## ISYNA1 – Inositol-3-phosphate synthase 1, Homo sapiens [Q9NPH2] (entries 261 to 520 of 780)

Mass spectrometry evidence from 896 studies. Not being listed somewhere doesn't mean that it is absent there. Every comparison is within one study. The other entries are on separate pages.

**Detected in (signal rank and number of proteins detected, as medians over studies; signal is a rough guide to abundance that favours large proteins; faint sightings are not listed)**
- MIA PaCa-2 cells | no. 1800 of 5600 (10 studies, middle half 1600 to 2100)
- HK-2 cells | no. 1600 of 4600 (2 studies, 760 to 2500)
- astrocytes | no. 1500 of 4000 (3 studies, 820 to 3300)
- internal thoracic artery endothelial cells | no. 1300 of 3000 (1 study)
- iPSC-derived neural stem cells (Homo sapiens with Zika virus) | no. 940 of 1500 (1 study)
- Caki-2 cells | no. 1400 of 3300 (1 study)
- melanoma | no. 2100 of 7300 (3 studies, 680 to 2400)
- lung | no. 1800 of 5300 (6 studies, 1400 to 3600)
- brainstem | no. 1600 of 4000 (1 study)
- low-grade serous ovarian carcinoma cell lines | no. 1800 of 5500 (1 study)
- keratinocytes | no. 1600 of 4400 (2 studies, 1500 to 1700)
- mesangial cells | no. 2000 of 6800 (1 study)
- tear fluid | no. 1400 of 3100 (4 studies, 1000 to 1600)
- pancreatic tumor | no. 2300 of 8200 (2 studies, 2000 to 2500)
- SK-N-SH cells (Homo sapiens with Severe acute respiratory syndrome coronavirus 2) | no. 1700 of 4600 (1 study)
- 293T cells | no. 2200 of 7600 (1 study)
- SW480 cells | no. 2200 of 7400 (6 studies, 880 to 3600)
- brain microvascular endothelial cells | no. 1700 of 4900 (5 studies, 1600 to 2400)
- urinary bladder | no. 1700 of 4600 (1 study)
- microglia | no. 2100 of 7200 (1 study)
- jejunal mucosa | no. 2000 of 6400 (1 study)
- 293T cells (Homo sapiens with Severe acute respiratory syndrome coronavirus 2) | no. 2200 of 7600 (1 study)
- NBL-S cells | no. 1600 of 3900 (1 study)
- BT-549 cells | no. 1900 of 5900 (4 studies, 790 to 2000)
- mitral valve | no. 1400 of 3000 (1 study)
- enteroids | no. 2000 of 6300 (1 study)
- AML blasts | no. 1900 of 5800 (2 studies, 1100 to 2800)
- cortical plate | no. 1300 of 2600 (1 study)
- germinal vesicle oocytes | no. 2000 of 6000 (1 study)
- lymph node | no. 1200 of 2000 (1 study)
- cultured cancer cells | no. 2400 of 8300 (1 study)
- PNT1A cells | no. 1900 of 5300 (1 study)
- KCNR cells | no. 2400 of 8700 (1 study)
- lung tumor | no. 2000 of 5700 (4 studies, 1800 to 3400)
- prefrontal cortex | no. 1900 of 5100 (2 studies, 1100 to 2600)
- cortical neurons | no. 1200 of 2200 (1 study)
- 143B cells | no. 1800 of 4500 (1 study)
- naive pluripotent stem cells | no. 1700 of 4300 (1 study)
- mature monocyte-derived dendritic cells (Homo sapiens with human herpesvirus 1) | no. 1600 of 3800 (1 study)
- MEG-01 cells | no. 2300 of 7300 (2 studies, 850 to 3700)
- HFFF2 cells | no. 2200 of 6700 (1 study)
- Hep3B2.1-7 cells | no. 2200 of 6600 (1 study)
- NCI-H1568 cells | no. 2300 of 7200 (1 study)
- frontal cortex | no. 1700 of 4100 (3 studies, 1700 to 2100)
- iPSC-derived cardioids | no. 1800 of 4600 (1 study)
- ocular surface | no. 1100 of 1600 (1 study)
- Expi293F cells | no. 1600 of 3400 (1 study)
- iPSC-derived retinal pigment epithelium | no. 2400 of 7600 (1 study)
- CHME3 cells | no. 1700 of 3800 (1 study)
- semen | no. 1200 of 1800 (1 study)
- intrahepatic cholangiocarcinoma cell lines | no. 1400 of 2700 (1 study)
- OMM2.5 cells | no. 1600 of 3400 (1 study)
- glioma stem cells | no. 2300 of 7000 (3 studies, 2300 to 2800)
- Ishikawa cells | no. 2000 of 5400 (2 studies, 520 to 3600)
- interventricular septum | no. 2100 of 5400 (1 study)
- aortic valve | no. 1700 of 3800 (1 study)
- MV4-11 cells | no. 2600 of 8400 (2 studies, 2300 to 2800)
- skull bone marrow | no. 1900 of 4300 (1 study)
- CFPAC-1 cells | no. 1300 of 2100 (1 study)
- iPSC-derived macrophages | no. 2100 of 5300 (3 studies, 1700 to 2600)
- KG-1 cells | no. 2200 of 6000 (1 study)
- thyroid gland | no. 1800 of 4100 (2 studies, 1600 to 2000)
- HUVEC-CS cells | no. 2200 of 5900 (1 study)
- CD34+ hematopoietic stem/progenitor cells | no. 2400 of 7000 (1 study)
- pancreatic stellate cells | no. 1900 of 4200 (1 study)
- MCF7 and T47D cells | no. 2500 of 7400 (1 study)
- diffuse intrinsic pontine glioma cells | no. 1500 of 2600 (1 study)
- oocytes | no. 1300 of 1900 (1 study)
- dermal lymphatic endothelial cells | no. 2000 of 4600 (1 study)
- trophectoderm stem cells | no. 1600 of 3000 (1 study)
- KBM-7 cells | no. 2500 of 7500 (1 study)
- monocyte-derived dendritic cells | no. 1300 of 2100 (1 study)
- ECRF24 cells | no. 1700 of 3300 (1 study)
- fibroblastic foci | no. 1500 of 2700 (1 study)
- kidney tubular epithelial cells | no. 2800 of 9200 (1 study)
- gastric cancer cell lines | no. 2500 of 7500 (1 study)
- BE(2)-C cells | no. 2500 of 7400 (1 study)
- peripheral blood leukocytes | no. 1900 of 4100 (1 study)
- renal proximal tubular epithelial cells | no. 2500 of 7500 (1 study)
- metastatic tumor | no. 1300 of 2100 (1 study)
- placenta barrier model | no. 2500 of 7000 (1 study)
- MEL202 R625G-DEG cells | no. 2600 of 7900 (1 study)
- hematopoietic stem cells | no. 1700 of 3500 (1 study)
- renal proximal tubular epithelial cells (Homo sapiens with BK polyomavirus) | no. 2600 of 7500 (1 study)
- OMM2.3 cells | no. 1700 of 3300 (1 study)
- brain | no. 2000 of 4500 (4 studies, 1200 to 3000)
- platelets | no. 1800 of 3600 (2 studies, 1700 to 1900)
- OCI-AML3 cells | no. 2200 of 5200 (2 studies, 1900 to 2400)
- ME-1 cells | no. 2300 of 5800 (1 study)
- RT-112 cells | no. 1500 of 2600 (2 studies, 1500 to 1600)
- hippocampus | no. 2100 of 4800 (3 studies, 1400 to 2700)
- cartilage chondrocytes | no. 1700 of 3100 (1 study)
- nasal epithelium ALI culture | no. 2000 of 4300 (1 study)
- acute myeloid leukemia cells | no. 2000 of 4300 (1 study)
- metastatic pancreatic ductal adenocarcinoma tumor | no. 2500 of 7000 (1 study)
- JSQ-3 cells | no. 1700 of 3300 (1 study)
- right atrial appendage | no. 1900 of 3900 (1 study)
- vertebra | no. 2300 of 5700 (1 study)
- hepatic progenitor cells | no. 1800 of 3400 (1 study)
- HFFF2 cells (Homo sapiens with Human betaherpesvirus 5) | no. 2500 of 6800 (1 study)
- premotor cortex | no. 1900 of 3700 (1 study)
- nasal epithelium ALI culture (Homo sapiens with Severe acute respiratory syndrome coronavirus 2) | no. 2000 of 4300 (1 study)
- AML cells | no. 2400 of 6000 (3 studies, 880 to 4100)
- HT-29 cells | no. 2900 of 8600 (2 studies, 2400 to 3300)
- LS174T cells | no. 2400 of 6000 (1 study)
- skin | no. 2000 of 4200 (6 studies, 1500 to 2500)
- HFF-1 cells | no. 2600 of 7200 (2 studies, 2100 to 3200)
- visceral adipose tissue | no. 1500 of 2400 (2 studies)
- MKN cells | no. 1500 of 2200 (1 study)
- HaCaT cells (Homo sapiens with Human alphaherpesvirus 1) | no. 2400 of 5800 (1 study)
- HEK293T cells (Homo sapiens with Severe acute respiratory syndrome coronavirus 2) | no. 2300 of 5200 (1 study)
- giant cell tumor of bone cells | no. 2700 of 7000 (1 study)
- CHLA-266 cells | no. 1700 of 2700 (1 study)
- skin fibroblasts | no. 2400 of 5700 (3 studies, 2000 to 2400)
- A1847 cells | no. 2100 of 4400 (1 study)
- cultured adipocytes | no. 2500 of 6000 (1 study)
- U-87 MG cells | no. 2700 of 7400 (1 study)
- heart | no. 2100 of 4200 (3 studies, 1500 to 2800)
- perirhinal cortex | no. 2200 of 4900 (1 study)
- substantia nigra | no. 2300 of 5000 (2 studies, 1800 to 2800)
- A549 cells | no. 2800 of 7300 (18 studies, middle half 2100 to 3200)
- soleus muscle | no. 1900 of 3600 (1 study)
- cerebral cortex | no. 2400 of 5500 (5 studies, 540 to 3100)
- pancreatic stroma | no. 2400 of 5300 (1 study)
- pancreatic cancer cells | no. 2600 of 6300 (3 studies, 690 to 3400)
- cholangiocytes | no. 2800 of 7500 (1 study)
- Huh7 cells | no. 2900 of 7900 (6 studies, 580 to 3700)
- dermal fibroblasts | no. 2600 of 6100 (4 studies, 1400 to 4900)
- PeTa cells | no. 2000 of 3700 (1 study)
- Capan-2 cells | no. 2000 of 3600 (2 studies, 1500 to 2500)
- JeKo-1 cells | no. 2500 of 5500 (1 study)
- LNCaP cells | no. 2600 of 6300 (5 studies, 1300 to 4300)
- Flp-In T-REx 293 cells | no. 3000 of 8300 (1 study)
- WaGa cells (Homo sapiens with Merkel cell polyomavirus) | no. 2200 of 4200 (1 study)
- RD cells (Homo sapiens with Enterovirus A71) | no. 1700 of 2600 (1 study)
- hepatocyte-like cells | no. 1900 of 3300 (1 study)
- HPAC cells | no. 2600 of 6100 (1 study)
- mesenchymal stem cells | no. 1900 of 3300 (1 study)
- monocyte-derived mature dendritic cells (Homo sapiens with Human alphaherpesvirus 1) | no. 2100 of 3900 (1 study)
- melanoma tumor | no. 1800 of 2700 (1 study)
- low-grade serous ovarian cancer cells | no. 2000 of 3400 (1 study)
- PC-3 cells | no. 2800 of 6600 (6 studies, 1700 to 3900)
- colorectal tumor | no. 3000 of 8000 (2 studies)
- A549-ACE2 cells | no. 2400 of 5100 (3 studies, 1400 to 3900)
- entorhinal cortex | no. 2400 of 4800 (1 study)
- lung microvascular endothelial cells | no. 2300 of 4600 (1 study)
- A549-ACE2 cells (Homo sapiens with Severe acute respiratory syndrome coronavirus 2) | no. 2500 of 5200 (3 studies, 1300 to 3800)
- kidney tubules | no. 2400 of 5000 (1 study)
- Hs 766T cells | no. 1800 of 2700 (1 study)
- skeletal muscle | no. 2200 of 4200 (3 studies, 1300 to 2700)
- A549-ACE2 cells (Homo sapiens with Severe acute respiratory syndrome-related coronavirus) | no. 2400 of 4800 (1 study)
- SUIT-2 cells | no. 1700 of 2500 (1 study)
- HD-MB03 cells | no. 2300 of 4300 (2 studies, 1700 to 2900)
- skin mast cells | no. 1900 of 2900 (1 study)
- liver sinusoidal endothelial cells | no. 2900 of 6800 (1 study)
- MelJuSo cells | no. 2900 of 6700 (1 study)
- pelvis bone marrow | no. 2600 of 5500 (1 study)
- MNT-1 cells | no. 2700 of 5800 (2 studies, 1500 to 3900)
- intestinal organoid monolayers (Homo sapiens with microbial community) | no. 2900 of 6300 (1 study)
- granulosa cells | no. 2700 of 5700 (1 study)
- hippocampal graft (Homo sapiens with Mus musculus) | no. 3200 of 7600 (1 study)
- OE19 cells | no. 2100 of 3200 (1 study)
- GP2d cells | no. 2900 of 6200 (1 study)
- H4 neuroglioma cells | no. 2100 of 3500 (1 study)
- pelvis | no. 2700 of 5400 (1 study)
- Mast97 cells | no. 3400 of 8700 (1 study)
- monocyte-derived mature dendritic cells (Homo sapiens with Human alphaherpesvirus 2) | no. 2300 of 3900 (1 study)
- colorectal cancer organoids | no. 3000 of 6400 (1 study)
- organotypic epidermis | no. 3000 of 6700 (1 study)
- HMC3 cells | no. 3300 of 8100 (2 studies, 2100 to 4600)
- neuroblastoma cells | no. 2300 of 3800 (1 study)
- BEAS-2B cells | no. 2700 of 5100 (2 studies, 1300 to 4000)
- SK-N-SH cells | no. 2100 of 3300 (1 study)
- liver | no. 2600 of 4900 (10 studies, middle half 2300 to 3100)
- SK-N-SH cells (Homo sapiens with West Nile virus) | no. 2100 of 3200 (1 study)
- intestinal epithelial cell monolayers | no. 2800 of 5500 (1 study)
- valve interstitial cells | no. 3300 of 7600 (1 study)
- cerebellum | no. 2300 of 3700 (3 studies, 2200 to 2600)
- JHOC-5 cells | no. 2700 of 5100 (1 study)
- rectal cancer | no. 2400 of 4000 (1 study)
- tonsil | no. 2700 of 5000 (1 study)
- NALM-6 cells | no. 3400 of 8100 (1 study)
- colon organoids | no. 2800 of 5400 (2 studies, 1700 to 3900)
- imBMEP-A cells | no. 2300 of 3500 (1 study)
- SK-N-SH cells (Homo sapiens with Japanese encephalitis virus) | no. 2200 of 3200 (1 study)
- mature monocyte-derived dendritic cells | no. 2400 of 3800 (1 study)
- Huh7 cells (Homo sapiens with Severe acute respiratory syndrome coronavirus 2) | no. 3000 of 5900 (2 studies, 2200 to 3700)
- blastocyst | no. 2900 of 5800 (1 study)
- peripheral blood leukemia cells | no. 2900 of 5700 (2 studies, 2500 to 3300)
- Purkinje cells | no. 2300 of 3400 (1 study)
- right atrium | no. 2800 of 5200 (2 studies, 2600 to 3100)
- MAST109 cells | no. 3600 of 8700 (1 study)
- nasal mucosa | no. 2500 of 4000 (1 study)
- Caco-2 cells (Homo sapiens with Severe acute respiratory syndrome coronavirus 2) | no. 2700 of 4900 (3 studies, 1900 to 3300)
- honeycomb cyst airway | no. 2300 of 3500 (1 study)
- KYSE-270 cells | no. 3600 of 8300 (1 study)
- dentate gyrus | no. 2700 of 4900 (1 study)
- BT-474 cells | no. 3100 of 6100 (3 studies, 2600 to 3200)
- osteoblasts | no. 3300 of 7100 (1 study)
- OCI-AML5 cells | no. 3100 of 5900 (1 study)
- A549 cells (Homo sapiens with Influenza A virus) | no. 3800 of 8800 (2 studies, 2800 to 4800)
- pleura | no. 3000 of 5500 (1 study)
- synovial fibroblasts | no. 3100 of 6000 (1 study)
- RPTEC/TERT1 cells | no. 2600 of 4000 (1 study)
- T cells | no. 3000 of 5300 (2 studies, 2300 to 3600)
- astrocytes (Homo sapiens with Severe acute respiratory syndrome coronavirus 2) | no. 3000 of 5600 (1 study)
- parietal cortex | no. 2500 of 3700 (1 study)
- endothelial cells | no. 2700 of 4300 (1 study)
- astrocytes (Homo sapiens with Human immunodeficiency virus 1 with Severe acute respiratory syndrome coronavirus 2) | no. 3100 of 5600 (1 study)
- MKL-1 cells (Homo sapiens with Merkel cell polyomavirus) | no. 2600 of 3900 (1 study)
- A431 cells | no. 2700 of 4400 (1 study)
- foreskin fibroblasts | no. 2900 of 4900 (2 studies, 1700 to 4100)
- CA1 region of hippocampus | no. 3000 of 5300 (1 study)
- LPS141 cells | no. 3800 of 8200 (1 study)
- MDA-MB-231 cells | no. 3200 of 5900 (5 studies, 1000 to 3700)
- LM2 cells | no. 3600 of 7100 (1 study)
- OCI-Ly1 cells | no. 3800 of 7900 (1 study)
- cancer-associated fibroblasts | no. 3400 of 6400 (1 study)
- SK-N-BE(2)-C cells | no. 2900 of 4700 (1 study)
- prostate cancer organoids | no. 3600 of 7100 (1 study)
- jejunal enterocytes | no. 3400 of 6200 (1 study)
- craniopharyngioma | no. 3100 of 5300 (1 study)
- monocyte-derived mature dendritic cells | no. 2700 of 3900 (1 study)
- RH36 cells | no. 2800 of 4300 (1 study)
- bone marrow mesenchymal stem cells | no. 3700 of 7100 (1 study)
- CD4+CCR6+ T cells | no. 3100 of 5000 (1 study)
- THP-1 macrophages | no. 3300 of 5600 (1 study)
- dental pulp stem cells | no. 2900 of 4400 (1 study)
- LX-2 cells | no. 3800 of 7300 (2 studies, 2500 to 5200)
- colon | no. 3000 of 4400 (1 study)
- A375 cells | no. 3400 of 5800 (9 studies, middle half 2700 to 3800)
- HPAF-II cells | no. 3200 of 4900 (1 study)
- peripheral blood mononuclear cells | no. 3600 of 6300 (3 studies, 3400 to 3800)
- induced hepatocytes | no. 3500 of 5900 (1 study)
- left atrium | no. 3300 of 5300 (1 study)
- A549 cells (Homo sapiens with Simian adenovirus Y25 with Severe acute respiratory syndrome coronavirus 2) | no. 3700 of 6400 (1 study)
- luminal progenitor cells | no. 3500 of 5800 (1 study)
- A549-hACE2 cells | no. 3800 of 6700 (1 study)
- SU.86.86 cells | no. 4100 of 7900 (1 study)
- iPSC-derived microglia | no. 3900 of 6700 (2 studies, 3000 to 4800)
- CD8+ CAR-T cells | no. 3800 of 6400 (1 study)
- A549-hACE2 cells (Homo sapiens with Severe acute respiratory syndrome coronavirus 2) | no. 4000 of 6700 (1 study)
- SW620 cells | no. 4300 of 7900 (1 study)
- LGG275 astrocytoma cells | no. 3600 of 5300 (1 study)
- IMR-90 cells | no. 4300 of 7500 (1 study)
- DKFZ-BT40 cells | no. 3800 of 5600 (1 study)
- peripheral blood AML blasts | no. 3800 of 5500 (1 study)
- head and neck squamous cell carcinoma tumor | no. 4900 of 9200 (1 study)
- vertebra bone marrow | no. 3800 of 5400 (1 study)
- HFFF-TERT fibroblasts (Homo sapiens with Human betaherpesvirus 5) | no. 4600 of 7800 (1 study)
- Hs 578T cells | no. 4000 of 5800 (1 study)
- SNU-423 cells | no. 4300 of 6600 (1 study)
- OECM-1 cells | no. 4500 of 6700 (1 study)
- fibroblasts | no. 4800 of 7300 (3 studies, 3600 to 5000)
- HFFF-TERT fibroblasts | no. 4800 of 7000 (1 study)
- Jurkat cells | no. 4900 of 7500 (1 study)
- fibroblasts (Homo sapiens with Human betaherpesvirus 5) | no. 4700 of 6900 (1 study)
- HFFF-TERT fibroblasts (Homo sapiens with Vaccinia virus) | no. 4900 of 7200 (1 study)
- fibroblasts (Homo sapiens with Murine respirovirus) | no. 5100 of 7300 (1 study)
- urothelial cells (Homo sapiens with BK polyomavirus) | no. 5200 of 7500 (1 study)